PP_0806 – Surface adhesion protein, putative, Pseudomonas putida

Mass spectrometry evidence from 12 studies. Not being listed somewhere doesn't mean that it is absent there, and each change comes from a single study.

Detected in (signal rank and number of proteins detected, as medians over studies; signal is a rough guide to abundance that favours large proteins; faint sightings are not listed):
- cultured cells [no. 420 of 2100 (12 studies, middle half 380 to 740)]

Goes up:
- fleQ deletion vs parent strain [engineered Pseudomonas putida KT2440 strain 2162 cells]: 1.9x (n=4)
- acetate vs glucose as carbon source [Pseudomonas putida KT2440 wild-type strain cultures]: 4.6x (n=3)
- high sugar mixture vs glucose minimal medium, evolved strain LSM1 [cells of engineered Pseudomonas putida KT2440 strains]: 4x (n=4)
- 1 g/L isoprenol vs glucose [Pseudomonas putida KT2440 wild-type cells carrying plasmid pTE518]: 1.5x (n=2)
- 2 g/L isoprenol vs glucose [Pseudomonas putida KT2440 wild-type cells carrying plasmid pTE518]: 1.6x (n=2)
- 0.5 uM PQQ vs DMSO, start-phase culture [Pseudomonas putida KT2440 cells]: 1.5x (n=4)

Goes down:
- L-malate added to D-alanine vs D-alanine alone [engineered Pseudomonas putida KT2440 strain grown in M9 minimal medium]: 4.3x (n=3)
- p-coumarate added to D-alanine and L-malate vs D-alanine and L-malate alone [engineered Pseudomonas putida KT2440 strain grown in M9 minimal medium]: 5.6x (n=3)
- evolved strain LSM1 vs parental strain JE3692, both in glucose minimal medium [cells of engineered Pseudomonas putida KT2440 strains]: 7x (n=4)
- 30 mM NaF vs no NaF in PP_3125 deletion [Pseudomonas putida KT2440 cells in early exponential growth]: 2x (n=3)
- acetate vs glucose as sole carbon source [rhamnolipid-producing Pseudomonas putida JAG1 (KT2440 derivative) cells grown in M9 mineral medium]: 1.8x (n=5)

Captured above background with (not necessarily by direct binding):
- PQQ6 probe vs native PQQ [Pseudomonas putida KT2440 cells labeled in situ and enriched on streptavidin]: 2.7x (n=4)
- PQQ2 probe vs native PQQ [Pseudomonas putida KT2440 cells labeled in situ and enriched on streptavidin]: 8.7x (n=4)
- PQQ4 probe vs native PQQ [Pseudomonas putida KT2440 cells labeled in situ and enriched on streptavidin]: 7x (n=4)